## Saccharomyces cerevisiae EFM2 (Protein-lysine N-methyltransferase EFM2)

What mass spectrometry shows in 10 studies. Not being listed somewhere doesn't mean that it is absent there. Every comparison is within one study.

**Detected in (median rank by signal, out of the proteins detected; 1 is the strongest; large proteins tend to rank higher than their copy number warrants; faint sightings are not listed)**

  cultured cells; #2400 of 4000 (6 studies, 2200 to 2800)

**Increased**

  2 h recovery vs YPE growth, wild type [Saccharomyces cerevisiae cells]: 2.9-fold (n=3)

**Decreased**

  tunicamycin (4 h) vs untreated [wild-type Saccharomyces cerevisiae cells grown in SCD medium]: 4.7-fold (n=4)
  tunicamycin (4 h) vs untreated, in rpn4 deletion cells [wild-type Saccharomyces cerevisiae cells grown in SCD medium]: 1.7-fold (n=4)
  46 °C for 30 min vs 25 °C [soluble fraction of Saccharomyces cerevisiae cultures]: quantified only in 25 °C (n=3)
  ethanol vs glucose as carbon source, wild type [Saccharomyces cerevisiae cells]: quantified only in WT glucose (n=4)